# Zymomonas mobilis ZMO0614 (Flagellar basal body rod protein FlgB)

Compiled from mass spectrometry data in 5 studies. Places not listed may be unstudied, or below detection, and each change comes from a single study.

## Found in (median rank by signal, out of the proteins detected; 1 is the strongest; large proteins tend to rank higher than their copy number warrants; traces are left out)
* cultured cells [rank 1100 of 1600 (3 studies, 620 to 1100)]

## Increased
* sucrose-adapted growth vs glucose growth [extracellular fraction (culture supernatant) of Zymomonas mobilis ZM4 expressing Caulobacter crescentus glycosyl hydrolase GH3]: 2.6-fold (n=3)
* minimal vs rich medium, anaerobic, growth phase [Zymomonas mobilis ZM4 cells grown in minimal medium with glucose vs Zymomonas mobilis ZM4 cells grown in rich medium with glucose]: 2.4-fold (n=3)
* 0.3 M ethanol vs untreated minimal medium [Zymomonas mobilis ZM4 cultures grown anaerobically]: 1.7-fold (n=3)

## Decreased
* cellobiose-adapted growth vs glucose growth [extracellular fraction (culture supernatant) of Zymomonas mobilis ZM4 expressing Caulobacter crescentus glycosyl hydrolase GH3]: 2.6-fold (n=3)
* 0.15 M isobutanol vs untreated minimal medium [Zymomonas mobilis ZM4 cultures grown anaerobically]: 3.4-fold (n=4)